**Spcs2 (Signal peptidase complex subunit 2), Rattus norvegicus**

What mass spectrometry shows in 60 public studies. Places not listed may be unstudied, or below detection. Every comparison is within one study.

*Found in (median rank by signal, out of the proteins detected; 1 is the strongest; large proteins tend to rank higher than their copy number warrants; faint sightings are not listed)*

- submandibular gland  rank 270 of 4700 (1 study)
- prostate  rank 360 of 3900 (1 study)
- spermatocytes  rank 460 of 4300 (1 study)
- spermatids  rank 480 of 4200 (1 study)
- biotube graft  rank 320 of 1600 (1 study)
- R28 cells  rank 550 of 4200 (1 study)
- bone marrow mesenchymal stromal cells  rank 750 of 7300 (1 study)
- INS-1E cells  rank 850 of 6300 (2 studies, 420 to 1300)
- blood  rank 440 of 1400 (1 study)
- Sertoli cells  rank 920 of 4400 (1 study)
- glomerulus  rank 1100 of 6200 (1 study)
- primary hepatocytes  rank 680 of 2200 (1 study)
- kidney tubules  rank 1200 of 5900 (1 study)
- cultured neuronal cells  rank 1400 of 6300 (1 study)
- atrial cardiomyocytes  rank 1100 of 4400 (1 study)
- cardiomyocytes  rank 1300 of 5500 (1 study)
- neurointermediate lobe of pituitary  rank 1500 of 7400 (2 studies, 1300 to 1800)
- cortical neurons  rank 1200 of 4700 (1 study)
- testis  rank 1200 of 4400 (2 studies, 720 to 1700)
- cardiomyocyte-neuron co-culture  rank 940 of 2500 (1 study)
- NR8383 cells  rank 1500 of 6000 (1 study)
- oligodendrocyte precursor cells  rank 1200 of 3400 (1 study)
- PC12 cells  rank 1200 of 3600 (1 study)
- thymus  rank 1300 of 3800 (1 study)
- RCS cells  rank 1300 of 3400 (1 study)
- INS-1 cells  rank 1600 of 5000 (1 study)
- liver  rank 1300 of 3700 (7 studies, 600 to 2100)
- trigeminal ganglion  rank 1600 of 4800 (1 study)
- primitive heart tube  rank 2000 of 7100 (1 study)
- cerebral cortex  rank 1500 of 3900 (1 study)
- spinal cord  rank 2000 of 6700 (2 studies, 1300 to 2700)
- heart primordium  rank 2200 of 7200 (1 study)
- frontal cortex  rank 1900 of 5800 (2 studies, 1900 to 2000)
- cerebellum molecular layer  rank 2000 of 5100 (1 study)
- hippocampus  rank 2300 of 6400 (4 studies, 1900 to 2900)
- heart  rank 2200 of 5500 (4 studies, 1500 to 2500)
- kidney  rank 2300 of 6200 (4 studies, 1200 to 3200)
- left atrium  rank 2300 of 5600 (1 study)
- right atrium  rank 2300 of 5700 (1 study)
- cerebellar white matter  rank 2200 of 4900 (1 study)
- left ventricle  rank 2300 of 5400 (1 study)
- medial amygdala  rank 2100 of 4500 (1 study)
- brain  rank 1900 of 3300 (3 studies, 1800 to 2200)
- skeletal muscle  rank 2000 of 3400 (1 study)
- medial prefrontal cortex  rank 2300 of 4500 (1 study)
- astrocytes  rank 2200 of 3700 (1 study)
- heart left ventricle  rank 2200 of 3600 (2 studies, 2100 to 2400)
- right ventricle  rank 2800 of 5300 (1 study)
- lung  rank 4200 of 7600 (2 studies, 2000 to 6400)

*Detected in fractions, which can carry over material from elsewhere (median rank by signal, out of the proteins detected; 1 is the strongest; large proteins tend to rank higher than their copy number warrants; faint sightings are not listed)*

- INS-1E cells, membranes  rank 160 of 9300 (1 study)
- L6 myoblasts, membranes  rank 390 of 6200 (1 study)
- INS-1E cells, nucleus  rank 1100 of 9300 (1 study)
- liver, microsomes  rank 980 of 5400 (1 study)
- brain, synaptic vesicles  rank 760 of 3200 (1 study)
- frontal cortex, synaptosomes  rank 1400 of 6700 (1 study)

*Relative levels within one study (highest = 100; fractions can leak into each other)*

- microvascular fragment spheroids 100, angiotumoroids 88, tumor cell spheroids 46
- fractions of INS-1E cells: membranes 100, whole 37, nucleus 19, cytoplasm 1

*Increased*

- angiotumoroid (tumor cells plus microvascular fragments) vs tumor cell spheroid, in angiotumoroids of primary rat breast tumor cells co-cultured with adipose-derived microvascular fragments in low-attachment culture vs spheroids of primary rat breast tumor cells grown in low-attachment culture: 1.9x (n=4)

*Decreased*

- 3 days of differentiation vs undifferentiated myoblasts, in membrane-enriched fraction of rat L6 myoblast cell line differentiated into myotubes: 1.4x (n=3)
- 7-day myotubes vs undifferentiated myoblasts, in membrane-enriched fraction of rat L6 myoblast cell line differentiated into myotubes: 2x (n=3)

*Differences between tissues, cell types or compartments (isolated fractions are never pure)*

- synaptic vesicle fraction vs synaptosome fraction, in Rattus norvegicus brain: 1.7x higher (n=3)
- brain vs liver, in Rattus norvegicus: 2.3x lower (n=3)
- cytoplasm vs total lysate, in Rattus norvegicus INS-1E cells: 41x lower (n=3)
- membrane fraction vs total lysate, in Rattus norvegicus INS-1E cells: 2.2x higher (n=3)
- nucleus vs total lysate, in Rattus norvegicus INS-1E cells: 2x lower (n=3)
- kidney vs liver, in Rattus norvegicus: 2.4x lower (n=3)
- testis vs kidney, in Rattus norvegicus: 1.8x higher (n=4)